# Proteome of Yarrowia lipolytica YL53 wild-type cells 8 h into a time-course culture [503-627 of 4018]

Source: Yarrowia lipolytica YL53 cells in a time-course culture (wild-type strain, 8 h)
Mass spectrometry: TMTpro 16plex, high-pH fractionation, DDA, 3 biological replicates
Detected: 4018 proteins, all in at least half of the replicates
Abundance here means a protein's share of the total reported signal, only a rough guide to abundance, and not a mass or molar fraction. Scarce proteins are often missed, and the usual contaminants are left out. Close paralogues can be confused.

id	protein name	share (%)
YALI_CBS10739_B001240.1	Note:Similar to SPBPB21E7.04c Probable catechol O-methyltransferase 2 (Schizosaccharomyces pombe (strain 972 / ATCC 24843))	0.054
YALI_CBS10739_C004050.1	Note:Similar to ppi1 Peptidyl-prolyl cis-trans isomerase (Schizosaccharomyces pombe (strain 972 / ATCC 24843))	0.054
YALI_CBS10739_F009420.1	Note:Similar to GDI1 Rab GDP-dissociation inhibitor (Saccharomyces cerevisiae (strain ATCC 204508 / S288c))	0.054
ARG8	Note:Similar to ARG8 Acetylornithine aminotransferase, mitochondrial (Yarrowia lipolytica (strain CLIB 122 / E 150))	0.054
YALI_CBS10739_C009230.1	Note:Similar to CPC735_031240 Subtilisin-like protease CPC735_031240 (Coccidioides posadasii (strain C735))	0.054
YALI_CBS10739_E005600.1	Note:Similar to psi1 Protein psi1 (Schizosaccharomyces pombe (strain 972 / ATCC 24843))	0.053
YALI_CBS10739_D009630.1	Note:Similar to CDC3 Cell division control protein 3 (Candida albicans)	0.053
YALI_CBS10739_D004350.1	Note:Similar to YMR315W Uncharacterized protein YMR315W (Saccharomyces cerevisiae (strain ATCC 204508 / S288c))	0.053
YALI_CBS10739_E017720.1	Note:Similar to cdc22 Ribonucleoside-diphosphate reductase large chain (Schizosaccharomyces pombe (strain 972 / ATCC 24843))	0.053
YALI_CBS10739_C006400.1	Note:Similar to PDX1 Pyruvate dehydrogenase complex protein X component, mitochondrial (Saccharomyces cerevisiae (strain ATCC 204508 / S288c))	0.053
YALI_CBS10739_F000660.1	Note:Similar to CIMG_07933 Putative triosephosphate isomerase (Coccidioides immitis (strain RS))	0.053
YALI_CBS10739_D008570.1	Note:Similar to GSK1 Glycogen synthase kinase 1 (Pyricularia oryzae (strain 70-15 / ATCC MYA-4617 / FGSC 8958))	0.053
YALI_CBS10739_E009470.1	Note:Similar to MCI4 NADH dehydrogenase [ubiquinone] 1 alpha subcomplex subunit MCI4 (Candida albicans (strain SC5314 / ATCC MYA-2876))	0.052
YALI_CBS10739_B000910.1	Note:Similar to YMR196W Uncharacterized protein YMR196W (Saccharomyces cerevisiae (strain ATCC 204508 / S288c))	0.052
YALI_CBS10739_E006210.1	Note:Similar to SPBC13G1.02 Probable mannose-1-phosphate guanyltransferase (Schizosaccharomyces pombe (strain 972 / ATCC 24843))	0.052
YALI_CBS10739_F004940.1	Note:Protein of unknown function	0.052
YALI_CBS10739_E003110.1	Note:Similar to BNA6 Nicotinate-nucleotide pyrophosphorylase [carboxylating] (Saccharomyces cerevisiae (strain ATCC 204508 / S288c))	0.052
YALI_CBS10739_D004430.1	Note:Similar to opsB Probable aspartic-type endopeptidase opsB (Aspergillus fumigatus (strain ATCC MYA-4609 / CBS 101355 / FGSC A1100 / Af293))	0.052
YALI_CBS10739_F004140.1	Note:Similar to FDH1 S-(hydroxymethyl)glutathione dehydrogenase (Candida maltosa)	0.052
YALI_CBS10739_B003140.1	Note:Similar to TYS1 Tyrosine--tRNA ligase, cytoplasmic (Saccharomyces cerevisiae (strain ATCC 204508 / S288c))	0.052
YALI_CBS10739_F003860.1	Note:Protein of unknown function	0.052
YALI_CBS10739_E016840.1	Note:Similar to MES1 Methionine--tRNA ligase, cytoplasmic (Saccharomyces cerevisiae (strain ATCC 204508 / S288c))	0.052
YALI_CBS10739_D011200.1	Note:Protein of unknown function	0.052
YALI_CBS10739_D000160.1	Note:Protein of unknown function	0.051
YALI_CBS10739_F004270.1	Note:Similar to SER3 D-3-phosphoglycerate dehydrogenase 1 (Saccharomyces cerevisiae (strain ATCC 204508 / S288c))	0.051
YALI_CBS10739_C005810.1	Note:Protein of unknown function	0.051
LYS4	Note:Similar to LYS4 Homoaconitase, mitochondrial (Yarrowia lipolytica (strain CLIB 122 / E 150))	0.051
YALI_CBS10739_D008300.1	Note:Similar to CCT6 T-complex protein 1 subunit zeta (Saccharomyces cerevisiae (strain ATCC 204508 / S288c))	0.051
YALI_CBS10739_C004750.1	Note:Similar to URA7 CTP synthase (Eremothecium gossypii (strain ATCC 10895 / CBS 109.51 / FGSC 9923 / NRRL Y-1056))	0.051
QCR7	Note:Similar to QCR7 Cytochrome b-c1 complex subunit 7 (Yarrowia lipolytica (strain CLIB 122 / E 150))	0.051
YALI_CBS10739_E000170.1	Note:Similar to MYO2 Myosin-2 (Lachancea kluyveri (strain ATCC 58438 / CBS 3082 / BCRC 21498 / NBRC 1685 / JCM 7257 / NCYC 543 / NRRL Y-12651))	0.05
SUB2	Note:Similar to SUB2 ATP-dependent RNA helicase SUB2 (Yarrowia lipolytica (strain CLIB 122 / E 150))	0.05
YALI_CBS10739_B005440.1	Note:Similar to SEC27 Coatomer subunit beta' (Saccharomyces cerevisiae (strain ATCC 204508 / S288c))	0.05
YALI_CBS10739_D004710.1	Note:Similar to RPT1 26S proteasome regulatory subunit 7 homolog (Saccharomyces cerevisiae (strain ATCC 204508 / S288c))	0.05
RSM25	Note:Similar to RSM25 Small ribosomal subunit protein mS23 (Yarrowia lipolytica (strain CLIB 122 / E 150))	0.05
YALI_CBS10739_E007760.1	Note:Similar to sla1 La protein homolog (Schizosaccharomyces pombe (strain 972 / ATCC 24843))	0.05
YALI_CBS10739_E000490.1	Note:Protein of unknown function	0.05
YALI_CBS10739_E010940.1	Note:Similar to GAL10 Bifunctional protein GAL10 (Saccharomyces cerevisiae (strain ATCC 204508 / S288c))	0.05
YALI_CBS10739_C001180.1	Note:Similar to GCS1 ADP-ribosylation factor GTPase-activating protein GCS1 (Saccharomyces cerevisiae (strain ATCC 204508 / S288c))	0.05
YALI_CBS10739_E017190.1	Note:Similar to tropI Hydrolase tropI (Talaromyces stipitatus (strain ATCC 10500 / CBS 375.48 / QM 6759 / NRRL 1006))	0.05
YALI_CBS10739_E012120.1	Note:Similar to AGM1 Phosphoacetylglucosamine mutase (Candida albicans)	0.05
YALI_CBS10739_B001500.1	Note:Protein of unknown function	0.05
YALI_CBS10739_A005510.1	Note:Similar to SEC63 Protein translocation protein SEC63 (Saccharomyces cerevisiae (strain ATCC 204508 / S288c))	0.049
YALI_CBS10739_E010480.1	Note:Similar to SPBC543.02c DnaJ homolog subfamily C member 7 homolog (Schizosaccharomyces pombe (strain 972 / ATCC 24843))	0.049
YALI_CBS10739_E006490.1	Note:Similar to Adhfe1 Hydroxyacid-oxoacid transhydrogenase, mitochondrial (Rattus norvegicus)	0.049
YALI_CBS10739_B003960.1	Note:Similar to CSR1 Phosphatidylinositol transfer protein CSR1 (Eremothecium gossypii (strain ATCC 10895 / CBS 109.51 / FGSC 9923 / NRRL Y-1056))	0.049
YALI_CBS10739_F004230.1	Note:Similar to RPN2 26S proteasome regulatory subunit RPN2 (Eremothecium gossypii (strain ATCC 10895 / CBS 109.51 / FGSC 9923 / NRRL Y-1056))	0.049
YALI_CBS10739_E004690.1	Note:Similar to VMA10 V-type proton ATPase subunit G (Saccharomyces cerevisiae (strain ATCC 204508 / S288c))	0.049
YALI_CBS10739_E006830.1	Note:Similar to AGX1 Alanine--glyoxylate aminotransferase 1 (Saccharomyces cerevisiae (strain ATCC 204508 / S288c))	0.049
YALI_CBS10739_A003430.1	Note:Similar to sconC E3 ubiquitin ligase complex SCF subunit sconC (Arthroderma otae (strain ATCC MYA-4605 / CBS 113480))	0.049
YALI_CBS10739_D000450.1	Note:Similar to STL1 Sugar transporter STL1 (Saccharomyces cerevisiae (strain ATCC 204508 / S288c))	0.049
YALI_CBS10739_D007730.1	Note:Similar to YALI0B16192g Probable NADP-dependent mannitol dehydrogenase (Yarrowia lipolytica (strain CLIB 122 / E 150))	0.049
YALI_CBS10739_E006560.1	Note:Similar to FAT1 Very long-chain fatty acid transport protein (Saccharomyces cerevisiae (strain ATCC 204508 / S288c))	0.049
YALI_CBS10739_C006040.1	Note:Similar to RPL18A Large ribosomal subunit protein eL18A (Saccharomyces cerevisiae (strain ATCC 204508 / S288c))	0.049
YALI_CBS10739_C010880.1	Note:Similar to PHB2 Prohibitin-2 (Saccharomyces cerevisiae (strain ATCC 204508 / S288c))	0.049
YALI_CBS10739_D006660.1	Note:Similar to FRS2 Phenylalanine--tRNA ligase alpha subunit (Saccharomyces cerevisiae (strain ATCC 204508 / S288c))	0.048
YALI_CBS10739_B000390.1	Note:Similar to tif211 Eukaryotic translation initiation factor 2 subunit alpha (Schizosaccharomyces pombe (strain 972 / ATCC 24843))	0.048
TRR1	Note:Similar to TRR1 Thioredoxin reductase (Yarrowia lipolytica (strain CLIB 122 / E 150))	0.048
YALI_CBS10739_F009690.1	Note:Similar to CTT1 Catalase T (Saccharomyces cerevisiae (strain YJM789))	0.048
POX2	Note:Similar to POX2 Acyl-coenzyme A oxidase 2 (Yarrowia lipolytica (strain CLIB 122 / E 150))	0.048
YALI_CBS10739_C005210.1	Note:Similar to gls2 Glucosidase 2 subunit alpha (Schizosaccharomyces pombe (strain 972 / ATCC 24843))	0.048
YALI_CBS10739_B003370.1	Note:Similar to NOP1 rRNA 2'-O-methyltransferase fibrillarin (Eremothecium gossypii (strain ATCC 10895 / CBS 109.51 / FGSC 9923 / NRRL Y-1056))	0.048
RBK1	Note:Similar to RBK1 Ribokinase (Saccharomyces cerevisiae (strain ATCC 204508 / S288c))	0.048
YALI_CBS10739_F001530.1	Note:Similar to COX5A Cytochrome c oxidase subunit 5A, mitochondrial (Saccharomyces cerevisiae (strain ATCC 204508 / S288c))	0.048
YALI_CBS10739_C010800.1	Note:Similar to CIS3 Cell wall mannoprotein CIS3 (Saccharomyces cerevisiae (strain AWRI1631))	0.048
YALI_CBS10739_E006710.1	Note:Similar to SPCC550.11 Probable importin c550.11 (Schizosaccharomyces pombe (strain 972 / ATCC 24843))	0.048
YALI_CBS10739_D007040.1	Note:Similar to arsC Arsenate reductase (Neisseria meningitidis serogroup A / serotype 4A (strain DSM 15465 / Z2491))	0.048
YALI_CBS10739_D005010.1	Note:Similar to KAP95 Importin subunit beta-1 (Saccharomyces cerevisiae (strain ATCC 204508 / S288c))	0.048
YALI_CBS10739_C008330.1	Note:Similar to NAP1 Nucleosome assembly protein 1 (Candida albicans (strain SC5314 / ATCC MYA-2876))	0.048
YALI_CBS10739_B002940.1	Note:Protein of unknown function	0.048
YALI_CBS10739_F000150.1	Note:Similar to YALI0F00396g Leucine aminopeptidase 2 (Yarrowia lipolytica (strain CLIB 122 / E 150))	0.047
YALI_CBS10739_F001480.1	Note:Similar to SEC21 Coatomer subunit gamma (Saccharomyces cerevisiae (strain ATCC 204508 / S288c))	0.047
YALI_CBS10739_D004870.1	Note:Similar to RPT3 26S proteasome regulatory subunit 6B homolog (Saccharomyces cerevisiae (strain ATCC 204508 / S288c))	0.047
FPR1	Note:Similar to FPR1 FK506-binding protein 1 (Yarrowia lipolytica (strain CLIB 122 / E 150))	0.047
YALI_CBS10739_C008610.1	Note:Similar to YRB1 Ran-specific GTPase-activating protein 1 (Saccharomyces cerevisiae (strain ATCC 204508 / S288c))	0.047
YALI_CBS10739_D010720.1	Note:Similar to Aralar Electrogenic aspartate/glutamate antiporter Aralar, mitochondrial (Drosophila melanogaster)	0.047
YALI_CBS10739_D003460.1	Note:Similar to rsm7 Small ribosomal subunit protein uS7m (Schizosaccharomyces pombe (strain 972 / ATCC 24843))	0.047
YALI_CBS10739_B005500.1	Note:Similar to YBL036C Pyridoxal phosphate homeostasis protein (Saccharomyces cerevisiae (strain ATCC 204508 / S288c))	0.047
YALI_CBS10739_E008040.1	Note:Similar to pdc2 Deadenylation-dependent mRNA-decapping factor pdc2 (Schizosaccharomyces pombe (strain 972 / ATCC 24843))	0.047
YALI_CBS10739_E014140.1	Note:Protein of unknown function	0.047
YALI_CBS10739_E008960.1	Note:Similar to rpt4 Probable 26S proteasome subunit rpt4 (Schizosaccharomyces pombe (strain 972 / ATCC 24843))	0.046
YALI_CBS10739_B001960.1	Note:Similar to SPT5 Transcription elongation factor SPT5 (Yarrowia lipolytica (strain CLIB 122 / E 150))	0.046
YALI_CBS10739_B003430.1	Note:Similar to psoE Glutathione S-transferase psoE (Aspergillus fumigatus (strain ATCC MYA-4609 / CBS 101355 / FGSC A1100 / Af293))	0.046
YALI_CBS10739_E002520.1	Note:Similar to YSC84 Protein YSC84 (Saccharomyces cerevisiae (strain ATCC 204508 / S288c))	0.046
YALI_CBS10739_A006660.1	Note:Similar to YRA1 RNA annealing protein YRA1 (Saccharomyces cerevisiae (strain ATCC 204508 / S288c))	0.046
YALI_CBS10739_B001130.1	Note:Similar to rpn-1 26S proteasome regulatory subunit rpn-1 (Neurospora crassa (strain ATCC 24698 / 74-OR23-1A / CBS 708.71 / DSM 1257 / FGSC 987))	0.046
YALI_CBS10739_F004340.1	Note:Similar to xpo1 Exportin-1 (Schizosaccharomyces pombe (strain 972 / ATCC 24843))	0.046
AAC2	Note:Similar to PET9 ADP,ATP carrier protein 2 (Saccharomyces cerevisiae (strain ATCC 204508 / S288c))	0.046
YALI_CBS10739_F000360.1	Note:Similar to YDJ1 Mitochondrial protein import protein MAS5 (Saccharomyces cerevisiae (strain ATCC 204508 / S288c))	0.046
YALI_CBS10739_E001080.1	Note:Similar to PRM15 Phosphoribomutase (Saccharomyces cerevisiae (strain ATCC 204508 / S288c))	0.046
YALI_CBS10739_E009430.1	Note:Similar to rho1 GTP-binding protein rho1 (Schizosaccharomyces pombe (strain 972 / ATCC 24843))	0.046
YALI_CBS10739_C004160.1	Note:Similar to VTC2 Vacuolar transporter chaperone complex subunit 2 (Saccharomyces cerevisiae (strain ATCC 204508 / S288c))	0.046
YALI_CBS10739_E000650.1	Note:Similar to his3 Histidinol-phosphate aminotransferase (Schizosaccharomyces pombe (strain 972 / ATCC 24843))	0.046
YALI_CBS10739_B003590.1	Note:Similar to RPB1 DNA-directed RNA polymerase II subunit RPB1 (Eremothecium gossypii (strain ATCC 10895 / CBS 109.51 / FGSC 9923 / NRRL Y-1056))	0.046
YALI_CBS10739_E006550.1	Note:Protein of unknown function	0.045
HFD1	Note:Similar to Aldh3a1 Aldehyde dehydrogenase, dimeric NADP-preferring (Rattus norvegicus)	0.045
YALI_CBS10739_E003260.1	Note:Similar to CAR1 Arginase (Kluyveromyces lactis (strain ATCC 8585 / CBS 2359 / DSM 70799 / NBRC 1267 / NRRL Y-1140 / WM37))	0.045
YALI_CBS10739_F009540.1	Note:Similar to LPL1 Lipid droplet phospholipase 1 (Saccharomyces cerevisiae (strain ATCC 204508 / S288c))	0.045
YALI_CBS10739_D008630.1	Note:Similar to TIM44 Mitochondrial import inner membrane translocase subunit TIM44 (Saccharomyces cerevisiae (strain ATCC 204508 / S288c))	0.045
EGD2	Note:Similar to EGD2 Nascent polypeptide-associated complex subunit alpha (Yarrowia lipolytica (strain CLIB 122 / E 150))	0.045
YALI_CBS10739_C009880.1	Note:Similar to ENG1 Glucan endo-1,3-beta-D-glucosidase 1 (Candida albicans (strain SC5314 / ATCC MYA-2876))	0.045
SEC14	Note:Similar to SEC14 SEC14 cytosolic factor (Yarrowia lipolytica (strain CLIB 122 / E 150))	0.045
YALI_CBS10739_C008940.1	Note:Similar to AHA1 Hsp90 co-chaperone AHA1 (Saccharomyces cerevisiae (strain ATCC 204508 / S288c))	0.045
YALI_CBS10739_D008150.1	Note:Protein of unknown function	0.045
YALI_CBS10739_C005480.1	Note:Similar to NIT3 Omega-amidase NIT3 (Saccharomyces cerevisiae (strain ATCC 204508 / S288c))	0.045
YALI_CBS10739_E003170.1	Note:Similar to DUR1,2 Urea amidolyase (Lachancea kluyveri)	0.045
YALI_CBS10739_E017310.1	Note:Similar to ATG23 Autophagy-related protein 23 (Gibberella zeae (strain ATCC MYA-4620 / CBS 123657 / FGSC 9075 / NRRL 31084 / PH-1))	0.045
YALI_CBS10739_F000200.1	Note:Similar to GLN1 Glutamine synthetase (Yarrowia lipolytica (strain CLIB 122 / E 150))	0.045
YALI_CBS10739_E006360.1	Note:Similar to glkA Glucokinase (Aspergillus niger)	0.045
YALI_CBS10739_E000400.1	Note:Similar to benA56 Tubulin beta chain (Aspergillus oryzae (strain ATCC 42149 / RIB 40))	0.045
YALI_CBS10739_A003520.1	Note:Similar to VMA5 V-type proton ATPase subunit C (Saccharomyces cerevisiae (strain ATCC 204508 / S288c))	0.045
YALI_CBS10739_F004330.1	Note:Similar to MRPL9 Large ribosomal subunit protein uL3m (Saccharomyces cerevisiae (strain ATCC 204508 / S288c))	0.044
YALI_CBS10739_F005840.1	Note:Similar to RPA190 DNA-directed RNA polymerase I subunit RPA190 (Saccharomyces cerevisiae (strain ATCC 204508 / S288c))	0.044
YALI_CBS10739_D002980.1	Note:Similar to CPA1 Carbamoyl phosphate synthase arginine-specific small chain (Yarrowia lipolytica (strain CLIB 122 / E 150))	0.044
YALI_CBS10739_C003570.1	Note:Similar to SPBC4B4.04 Eukaryotic translation initiation factor 2A (Schizosaccharomyces pombe (strain 972 / ATCC 24843))	0.044
YALI_CBS10739_D003610.1	Note:Similar to GRP2 Putative NADPH-dependent methylglyoxal reductase GRP2 (Candida albicans (strain SC5314 / ATCC MYA-2876))	0.044
YALI_CBS10739_C002370.1	Note:Similar to SCL1 Proteasome subunit alpha type-1 (Saccharomyces cerevisiae (strain ATCC 204508 / S288c))	0.044
YALI_CBS10739_D002790.1	Note:Similar to PDC1 Pyruvate decarboxylase (Kluyveromyces lactis (strain ATCC 8585 / CBS 2359 / DSM 70799 / NBRC 1267 / NRRL Y-1140 / WM37))	0.044
YALI_CBS10739_E005210.1	Note:Similar to SOR1 Sorbitol dehydrogenase 1 (Saccharomyces cerevisiae (strain ATCC 204508 / S288c))	0.044
YALI_CBS10739_B000310.1	Note:Similar to HMO1 High mobility group protein 1 (Saccharomyces cerevisiae (strain ATCC 204508 / S288c))	0.044
YALI_CBS10739_C001360.1	Note:Similar to 17.8 kDa class I heat shock protein (Daucus carota)	0.044
YALI_CBS10739_F001060.1	Note:Similar to SU2 Eukaryotic peptide chain release factor subunit 1 (Podospora anserina)	0.044
YALI_CBS10739_E001310.1	Note:Similar to PUP2 Proteasome subunit alpha type-5 (Saccharomyces cerevisiae (strain ATCC 204508 / S288c))	0.044
YALI_CBS10739_F007350.1	Note:Protein of unknown function	0.044
FPR2	Note:Similar to FPR2 FK506-binding protein 2 (Yarrowia lipolytica (strain CLIB 122 / E 150))	0.044